# Solute carrier family 2, facilitated glucose transporter member 3 (SLC2A3), Sus scrofa [O62787]

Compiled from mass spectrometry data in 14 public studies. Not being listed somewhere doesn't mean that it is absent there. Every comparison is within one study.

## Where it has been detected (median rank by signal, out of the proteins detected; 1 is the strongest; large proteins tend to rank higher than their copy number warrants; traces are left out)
sperm: no. 95 of 1800 (1 study)
sperm: no. 130 of 1700 (1 study)
caudate nucleus: no. 800 of 5100 (1 study)
lung: no. 790 of 4600 (1 study)
lung: no. 1100 of 6100 (1 study)
blood plasma: no. 440 of 1000 (1 study)
pancreatic ductal organoids: no. 1800 of 8300 (1 study)
cerebral cortex: no. 1300 of 4600 (1 study)
airway leukocytes: no. 1300 of 2400 (1 study)
peripheral blood mononuclear cells: no. 1900 of 2800 (1 study)
anterior pituitary cells: no. 3300 of 6400 (1 study)
endometrium: no. 3100 of 5100 (1 study)

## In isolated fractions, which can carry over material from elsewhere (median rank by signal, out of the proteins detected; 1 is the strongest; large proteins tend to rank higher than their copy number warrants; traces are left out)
seminal plasma, extracellular vesicles: no. 250 of 1700 (3 studies, 200 to 370)

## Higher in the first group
lung biopsies of anaesthetised Yorkshire pigs; endpoint after lavage and harmful ventilation vs before injury: 3.6-fold (n=2)